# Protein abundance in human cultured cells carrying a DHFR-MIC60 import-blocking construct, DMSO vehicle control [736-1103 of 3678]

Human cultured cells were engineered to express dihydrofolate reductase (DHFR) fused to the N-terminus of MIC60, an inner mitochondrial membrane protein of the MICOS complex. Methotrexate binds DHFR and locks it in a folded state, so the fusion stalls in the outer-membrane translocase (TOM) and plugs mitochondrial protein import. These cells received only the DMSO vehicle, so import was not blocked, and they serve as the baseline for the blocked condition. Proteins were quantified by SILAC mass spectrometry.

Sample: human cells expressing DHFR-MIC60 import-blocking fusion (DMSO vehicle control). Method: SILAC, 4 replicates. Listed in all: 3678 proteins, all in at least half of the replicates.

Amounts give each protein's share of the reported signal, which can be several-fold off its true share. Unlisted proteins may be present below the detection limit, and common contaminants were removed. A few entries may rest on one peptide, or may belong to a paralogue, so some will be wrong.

- LARS2 (Leucine--tRNA ligase, mitochondrial)	0.019%
- SEC23A (Protein transport protein Sec23A)	0.019%
- PRRC2C (Protein PRRC2C)	0.019%
- ATAD1 (Outer mitochondrial transmembrane helix translocase)	0.019%
- TARS1 (Threonine--tRNA ligase 1, cytoplasmic)	0.019%
- EDC4 (Enhancer of mRNA-decapping protein 4)	0.019%
- EIF3D (Eukaryotic translation initiation factor 3 subunit D)	0.018%
- SOD2 (Superoxide dismutase [Mn], mitochondrial)	0.018%
- NAPA (Alpha-soluble NSF attachment protein)	0.018%
- DERL1 (Derlin-1)	0.018%
- SRP72 (Signal recognition particle subunit SRP72)	0.018%
- EMC2 (ER membrane protein complex subunit 2)	0.018%
- BST2 (Bone marrow stromal antigen 2)	0.018%
- HEXB (Beta-hexosaminidase subunit beta)	0.018%
- RAB1B (Ras-related protein Rab-1B)	0.018%
- PVR (Poliovirus receptor)	0.018%
- CDK5RAP3 (CDK5 regulatory subunit-associated protein 3)	0.018%
- MPC2 (Mitochondrial pyruvate carrier 2)	0.018%
- ATP13A1 (Endoplasmic reticulum transmembrane helix translocase)	0.018%
- VAMP8 (Vesicle-associated membrane protein 8)	0.018%
- P4HA2 (Prolyl 4-hydroxylase subunit alpha-2)	0.018%
- SARS1 (Serine--tRNA ligase, cytoplasmic)	0.018%
- RAB8A (Ras-related protein Rab-8A)	0.018%
- UBTF (Nucleolar transcription factor 1)	0.018%
- STXBP3 (Syntaxin-binding protein 3)	0.018%
- CTSC (Dipeptidyl peptidase 1)	0.018%
- SRSF2 (Serine/arginine-rich splicing factor 2)	0.018%
- PSMD2 (26S proteasome non-ATPase regulatory subunit 2)	0.018%
- CORO1B (Coronin-1B)	0.018%
- AP2A2 (AP-2 complex subunit alpha-2)	0.018%
- FAM3C (Protein FAM3C)	0.017%
- ABCC4 (ATP-binding cassette sub-family C member 4)	0.017%
- MYBBP1A (Myb-binding protein 1A)	0.017%
- MPZL1 (Myelin protein zero-like protein 1)	0.017%
- GOLGA4 (Golgin subfamily A member 4)	0.017%
- RPS17 (Small ribosomal subunit protein eS17)	0.017%
- GPAA1 (GPI-anchor transamidase component GPAA1)	0.017%
- TJP2 (Tight junction protein 2)	0.017%
- ME2 (NAD-dependent malic enzyme, mitochondrial)	0.017%
- HS2ST1 (Heparan sulfate 2-O-sulfotransferase 1)	0.017%
- NOP56 (Nucleolar protein 56)	0.017%
- GNG12 (Guanine nucleotide-binding protein G(I)/G(S)/G(O) subunit gamma-12)	0.017%
- EIF4B (Eukaryotic translation initiation factor 4B)	0.017%
- G3BP2 (Ras GTPase-activating protein-binding protein 2)	0.017%
- RPS15 (Small ribosomal subunit protein uS19)	0.017%
- SCARB2 (Lysosome membrane protein 2)	0.017%
- SLC25A4 (ADP/ATP translocase 1)	0.017%
- SPCS3 (Signal peptidase complex subunit 3)	0.017%
- TMX3 (Protein disulfide-isomerase TMX3)	0.017%
- UBR4 (E3 ubiquitin-protein ligase UBR4)	0.017%
- XPO5 (Exportin-5)	0.017%
- CRYZ (Quinone oxidoreductase)	0.017%
- SNRNP70 (U1 small nuclear ribonucleoprotein 70 kDa)	0.017%
- AP3D1 (AP-3 complex subunit delta-1)	0.017%
- STAT3 (Signal transducer and activator of transcription 3)	0.017%
- OXA1L (Mitochondrial inner membrane protein OXA1L)	0.017%
- DCTN1 (Dynactin subunit 1)	0.017%
- NUDC (Nuclear migration protein nudC)	0.017%
- LRPAP1 (Alpha-2-macroglobulin receptor-associated protein)	0.017%
- SLC25A10 (Mitochondrial dicarboxylate carrier)	0.017%
- BAG6 (Large proline-rich protein BAG6)	0.017%
- FAR1 (Fatty acyl-CoA reductase 1)	0.017%
- PRKAR2A (cAMP-dependent protein kinase type II-alpha regulatory subunit)	0.017%
- DNAJC11 (DnaJ homolog subfamily C member 11)	0.017%
- GHITM (Growth hormone-inducible transmembrane protein)	0.017%
- GLS (Glutaminase kidney isoform, mitochondrial)	0.016%
- SDC2 (Syndecan-2)	0.016%
- CAPZA1 (F-actin-capping protein subunit alpha-1)	0.016%
- TCOF1 (Treacle protein)	0.016%
- MIA2 (Melanoma inhibitory activity protein 2)	0.016%
- ALYREF (THO complex subunit 4)	0.016%
- FARP1 (FERM, ARHGEF and pleckstrin domain-containing protein 1)	0.016%
- SF3A1 (Splicing factor 3A subunit 1)	0.016%
- ALDOC (Fructose-bisphosphate aldolase C)	0.016%
- HLA-A (HLA class I histocompatibility antigen, A alpha chain)	0.016%
- TM9SF2 (Transmembrane 9 superfamily member 2)	0.016%
- MRPL39 (Large ribosomal subunit protein mL39)	0.016%
- MANF (Mesencephalic astrocyte-derived neurotrophic factor)	0.016%
- SLC30A7 (Zinc transporter 7)	0.016%
- VCL (Vinculin)	0.016%
- CISD1 (CDGSH iron-sulfur domain-containing protein 1)	0.016%
- KIF5B (Kinesin-1 heavy chain)	0.016%
- ACTB (Actin, cytoplasmic 1)	0.016%
- PITRM1 (Presequence protease, mitochondrial)	0.016%
- MRPS2 (Small ribosomal subunit protein uS2m)	0.016%
- RBMX (RNA-binding motif protein, X chromosome)	0.016%
- NCAPD2 (Condensin complex subunit 1)	0.016%
- TAPBP (Tapasin)	0.016%
- EIF3H (Eukaryotic translation initiation factor 3 subunit H)	0.016%
- HACD2 (Very-long-chain (3R)-3-hydroxyacyl-CoA dehydratase 2)	0.016%
- SLC43A3 (Equilibrative nucleobase transporter 1)	0.016%
- MOSPD2 (Motile sperm domain-containing protein 2)	0.016%
- EHBP1 (EH domain-binding protein 1)	0.016%
- CYP20A1 (Cytochrome P450 20A1)	0.015%
- PACSIN3 (Protein kinase C and casein kinase substrate in neurons protein 3)	0.015%
- HNRNPR (Heterogeneous nuclear ribonucleoprotein R)	0.015%
- LYN (Tyrosine-protein kinase Lyn)	0.015%
- SGPL1 (Sphingosine-1-phosphate lyase 1)	0.015%
- EPPK1 (Epiplakin)	0.015%
- RDH11 (Retinol dehydrogenase 11)	0.015%
- API5 (Apoptosis inhibitor 5)	0.015%
- COX5A (Cytochrome c oxidase subunit 5A, mitochondrial)	0.015%
- NAP1L1 (Nucleosome assembly protein 1-like 1)	0.015%
- YWHAG (14-3-3 protein gamma)	0.015%
- PDHB (Pyruvate dehydrogenase E1 component subunit beta, mitochondrial)	0.015%
- APEX1 (DNA repair nuclease/redox regulator APEX1)	0.015%
- MYL6 (Myosin light polypeptide 6)	0.015%
- TUBA4A (Tubulin alpha-4A chain)	0.015%
- GNAI2 (Guanine nucleotide-binding protein G(i) subunit alpha-2)	0.015%
- RPS27 (Small ribosomal subunit protein eS27)	0.015%
- NDUFS3 (NADH dehydrogenase [ubiquinone] iron-sulfur protein 3, mitochondrial)	0.015%
- MET (Hepatocyte growth factor receptor)	0.015%
- GEMIN5 (Gem-associated protein 5)	0.015%
- FMNL2 (Formin-like protein 2)	0.015%
- SRSF7 (Serine/arginine-rich splicing factor 7)	0.015%
- MRPL37 (Large ribosomal subunit protein mL37)	0.015%
- ALG6 (Dolichyl pyrophosphate Man9GlcNAc2 alpha-1,3-glucosyltransferase)	0.015%
- NACA (Nascent polypeptide-associated complex subunit alpha)	0.015%
- MRPS7 (Small ribosomal subunit protein uS7m)	0.015%
- PRPF19 (Pre-mRNA-processing factor 19)	0.015%
- CLCN7 (H(+)/Cl(-) exchange transporter 7)	0.015%
- SUMO2 (Small ubiquitin-related modifier 2)	0.015%
- PSMC2 (26S proteasome regulatory subunit 7)	0.015%
- EIF2AK2 (Interferon-induced, double-stranded RNA-activated protein kinase)	0.015%
- SEPTIN11 (Septin-11)	0.015%
- STXBP1 (Syntaxin-binding protein 1)	0.015%
- PSMD11 (26S proteasome non-ATPase regulatory subunit 11)	0.015%
- GGH (Gamma-glutamyl hydrolase)	0.015%
- PGRMC2 (Membrane-associated progesterone receptor component 2)	0.014%
- ARPC4 (Actin-related protein 2/3 complex subunit 4)	0.014%
- GPX8 (Probable glutathione peroxidase 8)	0.014%
- PPIF (Peptidyl-prolyl cis-trans isomerase F, mitochondrial)	0.014%
- SLC35B2 (Adenosine 3'-phospho 5'-phosphosulfate transporter 1)	0.014%
- H1-2 (Histone H1.2)	0.014%
- IDH3G (Isocitrate dehydrogenase [NAD] subunit gamma, mitochondrial)	0.014%
- MTHFD2 (Bifunctional methylenetetrahydrofolate dehydrogenase/cyclohydrolase, mitochondrial)	0.014%
- HNRNPDL (Heterogeneous nuclear ribonucleoprotein D-like)	0.014%
- DDX46 (Probable ATP-dependent RNA helicase DDX46)	0.014%
- CAPZB (F-actin-capping protein subunit beta)	0.014%
- FXR1 (RNA-binding protein FXR1)	0.014%
- MRPL15 (Large ribosomal subunit protein uL15m)	0.014%
- GALNT7 (N-acetylgalactosaminyltransferase 7)	0.014%
- ITGAV (Integrin alpha-V)	0.014%
- CTNNA1 (Catenin alpha-1)	0.014%
- MRPS9 (Small ribosomal subunit protein uS9m)	0.014%
- ATP5MF (ATP synthase F(0) complex subunit f, mitochondrial)	0.014%
- DDRGK1 (DDRGK domain-containing protein 1)	0.014%
- EIF3M (Eukaryotic translation initiation factor 3 subunit M)	0.014%
- EPHA2 (Ephrin type-A receptor 2)	0.014%
- CNPY2 (Protein canopy homolog 2)	0.014%
- PLD3 (5'-3' exonuclease PLD3)	0.014%
- MYO6 (Unconventional myosin-VI)	0.014%
- AIMP2 (Aminoacyl tRNA synthase complex-interacting multifunctional protein 2)	0.014%
- TRIM25 (E3 ubiquitin/ISG15 ligase TRIM25)	0.014%
- SUCLA2 (Succinate--CoA ligase [ADP-forming] subunit beta, mitochondrial)	0.014%
- RAB13 (Ras-related protein Rab-13)	0.014%
- AKAP1 (A-kinase anchor protein 1, mitochondrial)	0.014%
- TUBB4B (Tubulin beta-4B chain)	0.014%
- EEA1 (Early endosome antigen 1)	0.014%
- RAB21 (Ras-related protein Rab-21)	0.014%
- NADK2 (NAD kinase 2, mitochondrial)	0.014%
- COX6C (Cytochrome c oxidase subunit 6C)	0.014%
- PEX14 (Peroxisomal membrane protein PEX14)	0.014%
- MRPS34 (Small ribosomal subunit protein mS34)	0.014%
- TMTC3 (Protein O-mannosyl-transferase TMTC3)	0.014%
- EMC7 (Endoplasmic reticulum membrane protein complex subunit 7)	0.014%
- SNX3 (Sorting nexin-3)	0.013%
- DIABLO (Diablo IAP-binding mitochondrial protein)	0.013%
- EPB41L1 (Band 4.1-like protein 1)	0.013%
- YES1 (Tyrosine-protein kinase Yes)	0.013%
- GDI2 (Rab GDP dissociation inhibitor beta)	0.013%
- U2AF2 (Splicing factor U2AF 65 kDa subunit)	0.013%
- SLC4A2 (Anion exchange protein 2)	0.013%
- MRPS5 (Small ribosomal subunit protein uS5m)	0.013%
- LRRC40 (Leucine-rich repeat-containing protein 40)	0.013%
- EWSR1 (RNA-binding protein EWS)	0.013%
- CYFIP1 (Cytoplasmic FMR1-interacting protein 1)	0.013%
- RRP12 (RRP12-like protein)	0.013%
- ACAA1 (3-ketoacyl-CoA thiolase, peroxisomal)	0.013%
- BUB3 (Mitotic checkpoint protein BUB3)	0.013%
- BPNT2 (Golgi-resident adenosine 3',5'-bisphosphate 3'-phosphatase)	0.013%
- HNRNPUL1 (Heterogeneous nuclear ribonucleoprotein U-like protein 1)	0.013%
- GLB1 (Beta-galactosidase)	0.013%
- NDUFV1 (NADH dehydrogenase [ubiquinone] flavoprotein 1, mitochondrial)	0.013%
- AP3B1 (AP-3 complex subunit beta-1)	0.013%
- PAICS (Bifunctional phosphoribosylaminoimidazole carboxylase/phosphoribosylaminoimidazole succinocarboxamide synthetase)	0.013%
- LCLAT1 (Lysocardiolipin acyltransferase 1)	0.013%
- ITPR2 (Inositol 1,4,5-trisphosphate-gated calcium channel ITPR2)	0.013%
- AUP1 (Lipid droplet-regulating VLDL assembly factor AUP1)	0.013%
- RPL37A (Large ribosomal subunit protein eL43)	0.013%
- FASTKD2 (FAST kinase domain-containing protein 2, mitochondrial)	0.013%
- MRPS23 (Small ribosomal subunit protein mS23)	0.013%
- MESD (LRP chaperone MESD)	0.013%
- ABCF2 (ATP-binding cassette sub-family F member 2)	0.013%
- B2M (Beta-2-microglobulin)	0.013%
- LMNB2 (Lamin-B2)	0.013%
- PBXIP1 (Pre-B-cell leukemia transcription factor-interacting protein 1)	0.013%
- PRSS21 (Testisin)	0.013%
- RHOT1 (Mitochondrial Rho GTPase 1)	0.013%
- MCM5 (DNA replication licensing factor MCM5)	0.013%
- ATP6V0C (V-type proton ATPase 16 kDa proteolipid subunit c)	0.013%
- PSME3 (Proteasome activator complex subunit 3)	0.013%
- VPS29 (Vacuolar protein sorting-associated protein 29)	0.013%
- DYNC1LI1 (Cytoplasmic dynein 1 light intermediate chain 1)	0.013%
- RHOA (Transforming protein RhoA)	0.013%
- LPCAT3 (Lysophospholipid acyltransferase 5)	0.012%
- TSPAN3 (Tetraspanin-3)	0.012%
- ERAL1 (GTPase Era, mitochondrial)	0.012%
- SEPTIN6 (Septin-6)	0.012%
- DNAJC7 (DnaJ homolog subfamily C member 7)	0.012%
- SYPL1 (Synaptophysin-like protein 1)	0.012%
- IPO9 (Importin-9)	0.012%
- SUPV3L1 (ATP-dependent RNA helicase SUPV3L1, mitochondrial)	0.012%
- YARS2 (Tyrosine--tRNA ligase, mitochondrial)	0.012%
- ARPC1B (Actin-related protein 2/3 complex subunit 1B)	0.012%
- NUP214 (Nuclear pore complex protein Nup214)	0.012%
- SLC39A10 (Zinc transporter ZIP10)	0.012%
- GRPEL1 (GrpE protein homolog 1, mitochondrial)	0.012%
- LNPEP (Leucyl-cystinyl aminopeptidase)	0.012%
- YWHAB (14-3-3 protein beta/alpha)	0.012%
- MAP7 (Ensconsin)	0.012%
- NDUFA4 (Cytochrome c oxidase subunit NDUFA4)	0.012%
- DECR1 (2,4-dienoyl-CoA reductase [(3E)-enoyl-CoA-producing], mitochondrial)	0.012%
- CLUH (Clustered mitochondria protein homolog)	0.012%
- PSMC4 (26S proteasome regulatory subunit 6B)	0.012%
- SNTB2 (Beta-2-syntrophin)	0.012%
- RPS12 (Small ribosomal subunit protein eS12)	0.012%
- COX5B (Cytochrome c oxidase subunit 5B, mitochondrial)	0.012%
- EMC3 (ER membrane protein complex subunit 3)	0.012%
- SLIRP (SRA stem-loop-interacting RNA-binding protein, mitochondrial)	0.012%
- STX4 (Syntaxin-4)	0.012%
- HSD17B12 (Very-long-chain 3-oxoacyl-CoA reductase)	0.012%
- H2AZ2 (Histone H2A.V)	0.012%
- SYNGR2 (Synaptogyrin-2)	0.012%
- TMEM205 (Transmembrane protein 205)	0.012%
- EIF2S2 (Eukaryotic translation initiation factor 2 subunit 2)	0.012%
- PIGS (GPI-anchor transamidase component PIGS)	0.012%
- PEX16 (Peroxisomal membrane protein PEX16)	0.012%
- SCRIB (Protein scribble homolog)	0.012%
- COL4A2 (Collagen alpha-2(IV) chain)	0.012%
- PRDX6 (Peroxiredoxin-6)	0.012%
- DNAJA2 (DnaJ homolog subfamily A member 2)	0.012%
- H2BC20P (Putative histone H2B type 2-C)	0.012%
- UBA1 (Ubiquitin-like modifier-activating enzyme 1)	0.012%
- PSMC6 (26S proteasome regulatory subunit 10B)	0.012%
- SLC12A2 (Solute carrier family 12 member 2)	0.012%
- YBX3 (Y-box-binding protein 3)	0.012%
- EHD2 (EH domain-containing protein 2)	0.011%
- NDUFB11 (NADH dehydrogenase [ubiquinone] 1 beta subcomplex subunit 11, mitochondrial)	0.011%
- PI4KA (Phosphatidylinositol 4-kinase alpha)	0.011%
- RRAS2 (Ras-related protein R-Ras2)	0.011%
- GNS (N-acetylglucosamine-6-sulfatase)	0.011%
- ATP11C (Phospholipid-transporting ATPase IG)	0.011%
- RPS26 (Small ribosomal subunit protein eS26)	0.011%
- DLG1 (Disks large homolog 1)	0.011%
- PI4K2A (Phosphatidylinositol 4-kinase type 2-alpha)	0.011%
- UBE2N (Ubiquitin-conjugating enzyme E2 N)	0.011%
- SMC3 (Structural maintenance of chromosomes protein 3)	0.011%
- EIF1AX (Eukaryotic translation initiation factor 1A, X-chromosomal)	0.011%
- IFITM3 (Interferon-induced transmembrane protein 3)	0.011%
- RUVBL1 (RuvB-like 1)	0.011%
- MCCC2 (Methylcrotonoyl-CoA carboxylase beta chain, mitochondrial)	0.011%
- COMT (Catechol O-methyltransferase)	0.011%
- ZW10 (Centromere/kinetochore protein zw10 homolog)	0.011%
- HNRNPH3 (Heterogeneous nuclear ribonucleoprotein H3)	0.011%
- SDC1 (Syndecan-1)	0.011%
- HEATR1 (HEAT repeat-containing protein 1)	0.011%
- HSPA4 (Heat shock 70 kDa protein 4)	0.011%
- SUCLG2 (Succinate--CoA ligase [GDP-forming] subunit beta, mitochondrial)	0.011%
- ATAD3B (ATPase family AAA domain-containing protein 3B)	0.011%
- HNRNPF (Heterogeneous nuclear ribonucleoprotein F)	0.011%
- MYO18A (Unconventional myosin-XVIIIa)	0.011%
- NAP1L4 (Nucleosome assembly protein 1-like 4)	0.011%
- APOL2 (Apolipoprotein L2)	0.011%
- CHD4 (Chromodomain-helicase-DNA-binding protein 4)	0.011%
- GNA11 (Guanine nucleotide-binding protein subunit alpha-11)	0.011%
- TOR1AIP1 (Torsin-1A-interacting protein 1)	0.011%
- NUMA1 (Nuclear mitotic apparatus protein 1)	0.011%
- HSPB1 (Heat shock protein beta-1)	0.011%
- NPTX1 (Neuronal pentraxin-1)	0.011%
- TFB2M (Dimethyladenosine transferase 2, mitochondrial)	0.011%
- TPP2 (Tripeptidyl-peptidase 2)	0.011%
- FAM120A (Constitutive coactivator of PPAR-gamma-like protein 1)	0.011%
- TGFBR1 (TGF-beta receptor type-1)	0.011%
- EFTUD2 (116 kDa U5 small nuclear ribonucleoprotein component)	0.011%
- YWHAQ (14-3-3 protein theta)	0.011%
- PPA2 (Inorganic pyrophosphatase 2, mitochondrial)	0.011%
- ANKLE2 (Ankyrin repeat and LEM domain-containing protein 2)	0.011%
- TMEM70 (Transmembrane protein 70, mitochondrial)	0.011%
- DNAJB12 (DnaJ homolog subfamily B member 12)	0.011%
- CTSA (Lysosomal protective protein)	0.011%
- ATP2B4 (Plasma membrane calcium-transporting ATPase 4)	0.011%
- ATXN2L (Ataxin-2-like protein)	0.011%
- PPM1G (Protein phosphatase 1G)	0.011%
- SLC4A7 (Sodium bicarbonate cotransporter 3)	0.011%
- ERAP1 (Endoplasmic reticulum aminopeptidase 1)	0.011%
- LARP1 (La-related protein 1)	0.011%
- AP2S1 (AP-2 complex subunit sigma)	0.011%
- TMEM165 (Putative divalent cation/proton antiporter TMEM165)	0.011%
- ARPC3 (Actin-related protein 2/3 complex subunit 3)	0.011%
- HPD (4-hydroxyphenylpyruvate dioxygenase)	0.01%
- SEC62 (Translocation protein SEC62)	0.01%
- ABCB6 (ATP-binding cassette sub-family B member 6)	0.01%
- VANGL1 (Vang-like protein 1)	0.01%
- NOP58 (Nucleolar protein 58)	0.01%
- TJP1 (Tight junction protein 1)	0.01%
- CISD2 (CDGSH iron-sulfur domain-containing protein 2)	0.01%
- LDLR (Low-density lipoprotein receptor)	0.01%
- NME2 (Nucleoside diphosphate kinase B)	0.01%
- NDUFA10 (NADH dehydrogenase [ubiquinone] 1 alpha subcomplex subunit 10, mitochondrial)	0.01%
- SDF4 (45 kDa calcium-binding protein)	0.01%
- GARS1 (Glycine--tRNA ligase)	0.01%
- CLPP (ATP-dependent Clp protease proteolytic subunit, mitochondrial)	0.01%
- SMARCA5 (SWI/SNF-related matrix-associated actin-dependent regulator of chromatin subfamily A member 5)	0.01%
- OXSR1 (Serine/threonine-protein kinase OSR1)	0.01%
- IGF2BP3 (Insulin-like growth factor 2 mRNA-binding protein 3)	0.01%
- SUMO1 (Small ubiquitin-related modifier 1)	0.01%
- DAB2 (Disabled homolog 2)	0.01%
- POGLUT2 (Protein O-glucosyltransferase 2)	0.01%
- WFS1 (Wolframin)	0.01%
- ATP5MG (ATP synthase F(0) complex subunit g, mitochondrial)	0.01%
- HNRNPH1 (Heterogeneous nuclear ribonucleoprotein H)	0.01%
- TAP2 (Antigen peptide transporter 2)	0.01%
- KIDINS220 (Kinase D-interacting substrate of 220 kDa)	0.01%
- BCS1L (Mitochondrial chaperone BCS1)	0.01%
- CLTA (Clathrin light chain A)	0.01%
- FKBP3 (Peptidyl-prolyl cis-trans isomerase FKBP3)	0.01%
- FUBP3 (Far upstream element-binding protein 3)	0.01%
- BZW2 (eIF5-mimic protein 1)	0.01%
- THRAP3 (Thyroid hormone receptor-associated protein 3)	0.01%
- LUC7L2 (Putative RNA-binding protein Luc7-like 2)	0.0099%
- TXLNA (Alpha-taxilin)	0.0099%
- PIP5K1A (Phosphatidylinositol 4-phosphate 5-kinase type-1 alpha)	0.0099%
- ST13 (Hsc70-interacting protein)	0.0099%
- PTRH2 (Peptidyl-tRNA hydrolase 2, mitochondrial)	0.0099%
- SRRM2 (Serine/arginine repetitive matrix protein 2)	0.0098%
- COL12A1 (Collagen alpha-1(XII) chain)	0.0098%
- CDC42 (Cell division control protein 42 homolog)	0.0098%
- SLC38A2 (Sodium-coupled neutral amino acid symporter 2)	0.0097%
- HSPH1 (Heat shock protein 105 kDa)	0.0097%
- POLDIP2 (Polymerase delta-interacting protein 2)	0.0097%
- KDELR2 (ER lumen protein-retaining receptor 2)	0.0097%
- RPUSD3 (Mitochondrial mRNA pseudouridine synthase RPUSD3)	0.0096%
- MARCHF5 (E3 ubiquitin-protein ligase MARCHF5)	0.0096%
- NPTN (Neuroplastin)	0.0096%
- MAVS (Mitochondrial antiviral-signaling protein)	0.0096%
- THEM6 (Protein THEM6)	0.0096%
- LRRC8A (Volume-regulated anion channel subunit LRRC8A)	0.0095%
- ERBIN (Erbin)	0.0095%
- DHFR (Dihydrofolate reductase)	0.0095%
- MRPS28 (Small ribosomal subunit protein bS1m)	0.0095%
- ALG8 (Dolichyl pyrophosphate Glc1Man9GlcNAc2 alpha-1,3-glucosyltransferase)	0.0095%
- NUP160 (Nuclear pore complex protein Nup160)	0.0094%
- SPECC1 (Cytospin-B)	0.0094%
- FAM162A (Protein FAM162A)	0.0094%
- SEC23B (Protein transport protein Sec23B)	0.0094%
- ABCE1 (ATP-binding cassette sub-family E member 1)	0.0094%
- RCN2 (Reticulocalbin-2)	0.0094%
- PLIN3 (Perilipin-3)	0.0094%
- LIN7C (Protein lin-7 homolog C)	0.0093%
- HNRNPA0 (Heterogeneous nuclear ribonucleoprotein A0)	0.0093%
- PES1 (Pescadillo homolog)	0.0093%
- OSBPL8 (Oxysterol-binding protein-related protein 8)	0.0093%
- LONP2 (Lon protease homolog 2, peroxisomal)	0.0093%
- PUF60 (Poly(U)-binding-splicing factor PUF60)	0.0093%
- TIMM23 (Mitochondrial import inner membrane translocase subunit Tim23)	0.0092%
- ACBD5 (Acyl-CoA-binding domain-containing protein 5)	0.0092%
- AGPAT5 (1-acyl-sn-glycerol-3-phosphate acyltransferase epsilon)	0.0092%